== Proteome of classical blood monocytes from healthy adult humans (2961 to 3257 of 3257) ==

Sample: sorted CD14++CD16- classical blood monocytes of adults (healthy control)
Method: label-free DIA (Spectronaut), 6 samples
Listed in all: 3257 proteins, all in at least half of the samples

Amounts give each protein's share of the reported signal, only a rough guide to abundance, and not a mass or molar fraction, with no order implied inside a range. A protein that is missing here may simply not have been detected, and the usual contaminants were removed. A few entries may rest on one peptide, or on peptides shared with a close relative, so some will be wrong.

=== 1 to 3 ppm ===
gene	accession	name
AAK1	Q2M2I8	AP2-associated protein kinase 1
ABI3	Q9P2A4	ABI gene family member 3
ACADSB	P45954	Short/branched chain specific acyl-CoA dehydrogenase, mitochondrial
ACAP1	Q15027	Arf-GAP with coiled-coil, ANK repeat and PH domain-containing protein 1
ACOT7	O00154	Cytosolic acyl coenzyme A thioester hydrolase
ADGRE2	Q9UHX3	Adhesion G protein-coupled receptor E2
ADNP	Q9H2P0	Activity-dependent neuroprotector homeobox protein
AGL	P35573	Glycogen debranching enzyme
AGPAT3	Q9NRZ7	1-acyl-sn-glycerol-3-phosphate acyltransferase gamma
AKAP9	Q99996	A-kinase anchor protein 9
ALDH7A1	P49419	Alpha-aminoadipic semialdehyde dehydrogenase
AP1S1	P61966	AP-1 complex subunit sigma-1A
AP4S1	Q9Y587	AP-4 complex subunit sigma-1
ATP6AP1	Q15904	V-type proton ATPase subunit S1
ATP6V0A2	Q9Y487	V-type proton ATPase 116 kDa subunit a 2
BLOC1S5	Q8TDH9	Biogenesis of lysosome-related organelles complex 1 subunit 5
BNIP1	Q12981	Vesicle transport protein SEC20
CAMK1	Q14012	Calcium/calmodulin-dependent protein kinase type 1
CARM1	Q86X55	Histone-arginine methyltransferase CARM1
CASP10	Q92851	Caspase-10
CASS4	Q9NQ75	Cas scaffolding protein family member 4
CC2D1B	Q5T0F9	Coiled-coil and C2 domain-containing protein 1B
CCNYL1	Q8N7R7	Cyclin-Y-like protein 1
CHD1	O14646	Chromodomain-helicase-DNA-binding protein 1
CHMP3	Q9Y3E7	Charged multivesicular body protein 3
CNOT9	Q92600	CCR4-NOT transcription complex subunit 9
COA4	Q9NYJ1	Cytochrome c oxidase assembly factor 4 homolog, mitochondrial
COG6	Q9Y2V7	Conserved oligomeric Golgi complex subunit 6
COPS7B	Q9H9Q2	COP9 signalosome complex subunit 7b
CTCF	P49711	Transcriptional repressor CTCF
CTNND1	O60716	Catenin delta-1
CWC22	Q9HCG8	Pre-mRNA-splicing factor CWC22 homolog
CWC27	Q6UX04	Spliceosome-associated protein CWC27 homolog
DAP3	P51398	Small ribosomal subunit protein mS29
DBN1	Q16643	Drebrin
DDX24	Q9GZR7	ATP-dependent RNA helicase DDX24
DHRS7B	Q6IAN0	Dehydrogenase/reductase SDR family member 7B
DIAPH2	O60879	Protein diaphanous homolog 2
DIMT1	Q9UNQ2	Dimethyladenosine transferase
DMAC2L	Q99766	ATP synthase subunit s, mitochondrial
DNAJB6	O75190	DnaJ homolog subfamily B member 6
DNAJC11	Q9NVH1	DnaJ homolog subfamily C member 11
DNAJC19	Q96DA6	Mitochondrial import inner membrane translocase subunit TIM14
DNTTIP1	Q9H147	Deoxynucleotidyltransferase terminal-interacting protein 1
DTD1	Q8TEA8	D-aminoacyl-tRNA deacylase 1
DUS3L	Q96G46	tRNA-dihydrouridine(47) synthase [NAD(P)(+)]-like
EED	O75530	Polycomb protein EED
EIF2B4	Q9UI10	Translation initiation factor eIF2B subunit delta
ELP2	Q6IA86	Elongator complex protein 2
EMC8	O43402	ER membrane protein complex subunit 8
EPB41L2	O43491	Band 4.1-like protein 2
ERCC5	P28715	DNA excision repair protein ERCC-5
ERICH1	Q86X53	Glutamate-rich protein 1
ERLEC1	Q96DZ1	Endoplasmic reticulum lectin 1
F8A1	P23610	40-kDa huntingtin-associated protein
FAR1	Q8WVX9	Fatty acyl-CoA reductase 1
FBXO6	Q9NRD1	F-box only protein 6
FBXO7	Q9Y3I1	F-box only protein 7
FDX1	P10109	Adrenodoxin, mitochondrial
FGD4	Q96M96	FYVE, RhoGEF and PH domain-containing protein 4
FTO	Q9C0B1	Alpha-ketoglutarate-dependent dioxygenase FTO
GABARAPL2	P60520	Gamma-aminobutyric acid receptor-associated protein-like 2
GALNT1	Q10472	Polypeptide N-acetylgalactosaminyltransferase 1
GID8	Q9NWU2	Glucose-induced degradation protein 8 homolog
GOSR1	O95249	Golgi SNAP receptor complex member 1
GPAT4	Q86UL3	Glycerol-3-phosphate acyltransferase 4
GTF2H2/GTF2H2C	Q13888	General transcription factor IIH subunit 2
GXYLT1	Q4G148	Glucoside xylosyltransferase 1
HCFC2	Q9Y5Z7	Host cell factor 2
HEATR5B	Q9P2D3	HEAT repeat-containing protein 5B
HEXIM1	O94992	Protein HEXIM1
HGSNAT	Q68CP4	Heparan-alpha-glucosaminide N-acetyltransferase
HIGD1A	Q9Y241	HIG1 domain family member 1A, mitochondrial
HMG20A	Q9NP66	High mobility group protein 20A
HMGN3	Q15651	High mobility group nucleosome-binding domain-containing protein 3
HPF1	Q9NWY4	Histone PARylation factor 1
INPP1	P49441	Inositol polyphosphate 1-phosphatase
INPP5K	Q9BT40	Inositol polyphosphate 5-phosphatase K
IRF2BP1	Q8IU81	Interferon regulatory factor 2-binding protein 1
JAGN1	Q8N5M9	Protein jagunal homolog 1
JAM3	Q9BX67	Junctional adhesion molecule C
JMJD6	Q6NYC1	Bifunctional arginine demethylase and lysyl-hydroxylase JMJD6
JPT1	Q9UK76	Jupiter microtubule associated homolog 1
KAT7	O95251	Histone acetyltransferase KAT7
KDM1B	Q8NB78	Lysine-specific histone demethylase 2
KIAA0513	O60268	Uncharacterized protein KIAA0513
LARS2	Q15031	Leucine--tRNA ligase, mitochondrial
LHPP	Q9H008	Phospholysine phosphohistidine inorganic pyrophosphate phosphatase
LIMD1	Q9UGP4	LIM domain-containing protein 1
LRMDA	Q9H2I8	Leucine-rich melanocyte differentiation-associated protein
LY75	O60449	Lymphocyte antigen 75
LYPLA2	O95372	Acyl-protein thioesterase 2
MAN2A1	Q16706	Alpha-mannosidase 2
MANF	P55145	Mesencephalic astrocyte-derived neurotrophic factor
MAU2	Q9Y6X3	MAU2 chromatid cohesion factor homolog
MBOAT7	Q96N66	Membrane-bound acylglycerophosphatidylinositol O-acyltransferase MBOAT7
MED14	O60244	Mediator of RNA polymerase II transcription subunit 14
MED15	Q96RN5	Mediator of RNA polymerase II transcription subunit 15
MED23	Q9ULK4	Mediator of RNA polymerase II transcription subunit 23
MED24	O75448	Mediator of RNA polymerase II transcription subunit 24
MED6	O75586	Mediator of RNA polymerase II transcription subunit 6
MEN1	O00255	Menin
METTL26	Q96S19	Methyltransferase-like 26
MFSD1	Q9H3U5	Lysosomal dipeptide transporter MFSD1
MON2	Q7Z3U7	Protein MON2 homolog
MPV17	P39210	Mitochondrial inner membrane protein Mpv17
MRPL38	Q96DV4	Large ribosomal subunit protein mL38
MRPL50	Q8N5N7	Large ribosomal subunit protein mL50
MRPL57	Q9BQC6	Large ribosomal subunit protein mL63
MRPL9	Q9BYD2	Large ribosomal subunit protein bL9m
MRPS2	Q9Y399	Small ribosomal subunit protein uS2m
MRPS25	P82663	Small ribosomal subunit protein mS25
MT-ATP8	P03928	ATP synthase F(0) complex subunit 8
MT-ND5	P03915	NADH-ubiquinone oxidoreductase chain 5
MTCH1	Q9NZJ7	Mitochondrial carrier homolog 1
MTFR1L	Q9H019	Mitochondrial fission regulator 1-like
MTMR14	Q8NCE2	Phosphatidylinositol-3,5-bisphosphate 3-phosphatase MTMR14
MYO1E	Q12965	Unconventional myosin-Ie
NAGLU	P54802	Alpha-N-acetylglucosaminidase
NCK2	O43639	Cytoplasmic protein NCK2
NCOR1	O75376	Nuclear receptor corepressor 1
NDRG3	Q9UGV2	Protein NDRG3
NLN	Q9BYT8	Neurolysin, mitochondrial
NOL11	Q9H8H0	Nucleolar protein 11
NOSIP	Q9Y314	Nitric oxide synthase-interacting protein
NPEPL1	Q8NDH3	Probable aminopeptidase NPEPL1
NPM3	O75607	Nucleoplasmin-3
NUP43	Q8NFH3	Nucleoporin Nup43
ORMDL2/ORMDL1	Q53FV1	ORM1-like protein 2
ORMDL3	Q8N138	ORM1-like protein 3
OTULIN	Q96BN8	Ubiquitin thioesterase otulin
OXA1L	Q15070	Mitochondrial inner membrane protein OXA1L
PAK1	Q13153	Serine/threonine-protein kinase PAK 1
PARN	O95453	Poly(A)-specific ribonuclease PARN
PCYOX1	Q9UHG3	Prenylcysteine oxidase 1
PDRG1	Q9NUG6	p53 and DNA damage-regulated protein 1
PEX14	O75381	Peroxisomal membrane protein PEX14
PHF6	Q8IWS0	PHD finger protein 6
PI4K2A	Q9BTU6	Phosphatidylinositol 4-kinase type 2-alpha
PLCB3	Q01970	1-phosphatidylinositol 4,5-bisphosphate phosphodiesterase beta-3
PLOD1	Q02809	Procollagen-lysine,2-oxoglutarate 5-dioxygenase 1
PNPT1	Q8TCS8	Polyribonucleotide nucleotidyltransferase 1, mitochondrial
POLR2G	P62487	DNA-directed RNA polymerase II subunit RPB7
PPIG	Q13427	Peptidyl-prolyl cis-trans isomerase G
PPIL4	Q8WUA2	Peptidyl-prolyl cis-trans isomerase-like 4
PPP2R5E	Q16537	Serine/threonine-protein phosphatase 2A 56 kDa regulatory subunit epsilon isoform
PRIM2	P49643	DNA primase large subunit
PSEN1	P49768	Presenilin-1
PSMG1	O95456	Proteasome assembly chaperone 1
PTGES2	Q9H7Z7	Prostaglandin E synthase 2
PTGR3	Q8N4Q0	Prostaglandin reductase 3
PUM2	Q8TB72	Pumilio homolog 2
Q6ZSR9	Q6ZSR9	Uncharacterized protein FLJ45252
RABEP1	Q15276	Rab GTPase-binding effector protein 1
RABEP2	Q9H5N1	Rab GTPase-binding effector protein 2
RALGAPA2	Q2PPJ7	Ral GTPase-activating protein subunit alpha-2
RANBP9	Q96S59	Ran-binding protein 9
RBBP5	Q15291	Retinoblastoma-binding protein 5
RCN2	Q14257	Reticulocalbin-2
REPS2/REPS1	Q8NFH8	RalBP1-associated Eps domain-containing protein 2
RFX5	P48382	DNA-binding protein RFX5
RHOT2	Q8IXI1	Mitochondrial Rho GTPase 2
RILPL2	Q969X0	RILP-like protein 2
RIPK2/CAMK4	O43353	Receptor-interacting serine/threonine-protein kinase 2
RPL37A	P61513	Large ribosomal subunit protein eL43
RPRD1A	Q96P16	Regulation of nuclear pre-mRNA domain-containing protein 1A
SAMD9	Q5K651	Sterile alpha motif domain-containing protein 9
SAP130	Q9H0E3	Histone deacetylase complex subunit SAP130
SEC62	Q99442	Translocation protein SEC62
SH3GLB2	Q9NR46	Endophilin-B2
SHC1	P29353	SHC-transforming protein 1
SLC25A19	Q9HC21	Mitochondrial thiamine pyrophosphate carrier
SLC25A35	Q3KQZ1	Solute carrier family 25 member 35
SLC25A40	Q8TBP6	Mitochondrial glutathione transporter SLC25A40
SLC27A1	Q6PCB7	Long-chain fatty acid transport protein 1
SLC2A6	Q9UGQ3	Solute carrier family 2, facilitated glucose transporter member 6
SLC44A1	Q8WWI5	Choline transporter-like protein 1
SLC4A1AP	Q9BWU0	Kanadaptin
SMPD4	Q9NXE4	Sphingomyelin phosphodiesterase 4
SNF8	Q96H20	Vacuolar-sorting protein SNF8
SP1	P08047	Transcription factor Sp1
SPAST	Q9UBP0	Spastin
SPR	P35270	Sepiapterin reductase
SPRYD4	Q8WW59	SPRY domain-containing protein 4
SS18	Q15532	Protein SSXT
STRN3	Q13033	Striatin-3
STX5	Q13190	Syntaxin-5
STX8	Q9UNK0	Syntaxin-8
SUGP1	Q8IWZ8	SURP and G-patch domain-containing protein 1
SUN1	O94901	SUN domain-containing protein 1
SVIL	O95425	Supervillin
TBC1D10A	Q9BXI6	TBC1 domain family member 10A
TBC1D2B	Q9UPU7	TBC1 domain family member 2B
TBCD	Q9BTW9	Tubulin-specific chaperone D
TBL1X/TBL1Y	O60907	F-box-like/WD repeat-containing protein TBL1X
TCF25	Q9BQ70	Ribosome quality control complex subunit TCF25
TDP1	Q9NUW8	Tyrosyl-DNA phosphodiesterase 1
TERF2	Q15554	Telomeric repeat-binding factor 2
TGFB1I1	O43294	Transforming growth factor beta-1-induced transcript 1 protein
THOC7	Q6I9Y2	THO complex subunit 7
TJP2	Q9UDY2	Tight junction protein 2
TM9SF2	Q99805	Transmembrane 9 superfamily member 2
TMEM230	Q96A57	Transmembrane protein 230
TNPO2	O14787	Transportin-2
TRAPPC11	Q7Z392	Trafficking protein particle complex subunit 11
TRAPPC4	Q9Y296	Trafficking protein particle complex subunit 4
TRAPPC9	Q96Q05	Trafficking protein particle complex subunit 9
TRMT1	Q9NXH9	tRNA (guanine(26)-N(2))-dimethyltransferase
TTC7A	Q9ULT0	Tetratricopeptide repeat protein 7A
UBASH3B	Q8TF42	Ubiquitin-associated and SH3 domain-containing protein B
UBE2L5	A0A1B0GUS4	Ubiquitin-conjugating enzyme E2 L5
UBR7	Q8N806	Putative E3 ubiquitin-protein ligase UBR7
UTP18	Q9Y5J1	U3 small nucleolar RNA-associated protein 18 homolog
UTP3	Q9NQZ2	Something about silencing protein 10
VMA12	Q8N511	Vacuolar ATPase assembly protein VMA12
VPS50	Q96JG6	Syndetin
VPS52	Q8N1B4	Vacuolar protein sorting-associated protein 52 homolog
VRK3	Q8IV63	Serine/threonine-protein kinase VRK3
WDR26	Q9H7D7	WD repeat-containing protein 26
WDR7	Q9Y4E6	WD repeat-containing protein 7
YTHDC1	Q96MU7	YTH domain-containing protein 1
YTHDC2	Q9H6S0	3'-5' RNA helicase YTHDC2
ZBTB7B	O15156	Zinc finger and BTB domain-containing protein 7B
ZC3H15	Q8WU90	Zinc finger CCCH domain-containing protein 15
ZFR	Q96KR1	Zinc finger RNA-binding protein
ZNF22	P17026	Zinc finger protein 22

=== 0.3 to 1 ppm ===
gene	accession	description
ACSF3	Q4G176	Malonate--CoA ligase ACSF3, mitochondrial
ARID3A	Q99856	AT-rich interactive domain-containing protein 3A
AZU1	P20160	Azurocidin
BAP1	Q92560	Ubiquitin carboxyl-terminal hydrolase BAP1
CARD19	Q96LW7	Caspase recruitment domain-containing protein 19
CDC16	Q13042	Cell division cycle protein 16 homolog
CDYL	Q9Y232	Chromodomain Y-like protein
CEP120	Q8N960	Centrosomal protein of 120 kDa
COG4	Q9H9E3	Conserved oligomeric Golgi complex subunit 4
CST7	O76096	Cystatin-F
CYP1B1	Q16678	Cytochrome P450 1B1
DDX50	Q9BQ39	ATP-dependent RNA helicase DDX50
DDX55	Q8NHQ9	ATP-dependent RNA helicase DDX55
DFFA	O00273	DNA fragmentation factor subunit alpha
EPN1	Q9Y6I3	Epsin-1
ERGIC2	Q96RQ1	Endoplasmic reticulum-Golgi intermediate compartment protein 2
FMR1	Q06787	Fragile X messenger ribonucleoprotein 1
GRSF1	Q12849	G-rich sequence factor 1
IGKC	P01834	Immunoglobulin kappa constant
KMT2D	O14686	Histone-lysine N-methyltransferase 2D
LILRA2	Q8N149	Leukocyte immunoglobulin-like receptor subfamily A member 2
MAD1L1	Q9Y6D9	Mitotic spindle assembly checkpoint protein MAD1
MAGED2	Q9UNF1	Melanoma-associated antigen D2
MAIP1	Q8WWC4	m-AAA protease-interacting protein 1, mitochondrial
MARCKSL1	P49006	MARCKS-related protein
MED1	Q15648	Mediator of RNA polymerase II transcription subunit 1
MIA2	Q96PC5	Melanoma inhibitory activity protein 2
MKLN1	Q9UL63	Muskelin
MMS19	Q96T76	MMS19 nucleotide excision repair protein homolog
MPHOSPH8	Q99549	M-phase phosphoprotein 8
MRPL14	Q6P1L8	Large ribosomal subunit protein uL14m
MRPL46	Q9H2W6	Large ribosomal subunit protein mL46
MRPL53	Q96EL3	Large ribosomal subunit protein mL53
MRPS17	Q9Y2R5	Small ribosomal subunit protein uS17m
MYADM	Q96S97	Myeloid-associated differentiation marker
NEB	P20929	Nebulin
NSD3	Q9BZ95	Histone-lysine N-methyltransferase NSD3
NTMT1	Q9BV86	N-terminal Xaa-Pro-Lys N-methyltransferase 1
NUP188	Q5SRE5	Nucleoporin NUP188
PDXDC2P/PDXDC1	Q6P474	Putative pyridoxal-dependent decarboxylase domain-containing protein 2
PLD1	Q13393	Phospholipase D1
PLXDC2	Q6UX71	Plexin domain-containing protein 2
POGLUT1	Q8NBL1	Protein O-glucosyltransferase 1
PPIL1	Q9Y3C6	Peptidyl-prolyl cis-trans isomerase-like 1
PPP2R5C	Q13362	Serine/threonine-protein phosphatase 2A 56 kDa regulatory subunit gamma isoform
PSMG2	Q969U7	Proteasome assembly chaperone 2
QDPR	P09417	Dihydropteridine reductase
RINT1	Q6NUQ1	RAD50-interacting protein 1
RRP1	P56182	Ribosomal RNA processing protein 1 homolog A
SGF29	Q96ES7	SAGA-associated factor 29
SLC25A10	Q9UBX3	Mitochondrial dicarboxylate carrier
SP3	Q02447	Transcription factor Sp3
SYNJ2BP	P57105	Synaptojanin-2-binding protein
TFIP11	Q9UBB9	Tuftelin-interacting protein 11
TOMM6	Q96B49	Mitochondrial import receptor subunit TOM6 homolog
TXNRD2	Q9NNW7	Thioredoxin reductase 2, mitochondrial
USP19	O94966	Ubiquitin carboxyl-terminal hydrolase 19
WIZ	O95785	Protein Wiz
ZC3HC1	Q86WB0	Zinc finger C3HC-type protein 1
ZNF787	Q6DD87	Zinc finger protein 787

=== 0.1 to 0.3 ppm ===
gene name	accession	name
APOL2	Q9BQE5	Apolipoprotein L2
ARID4A/ARID4B	P29374	AT-rich interactive domain-containing protein 4A
EXOG	Q9Y2C4	Nuclease EXOG, mitochondrial
HLA-E	P13747	HLA class I histocompatibility antigen, alpha chain E
MRPL58	Q14197	Large ribosomal subunit protein mL62
P2RX4	Q99571	P2X purinoceptor 4
PDCD11	Q14690	Protein RRP5 homolog
PTCD3	Q96EY7	Small ribosomal subunit protein mS39
RBM28	Q9NW13	RNA-binding protein 28
SETD1A	O15047	Histone-lysine N-methyltransferase SETD1A
UTP25	Q68CQ4	U3 small nucleolar RNA-associated protein 25 homolog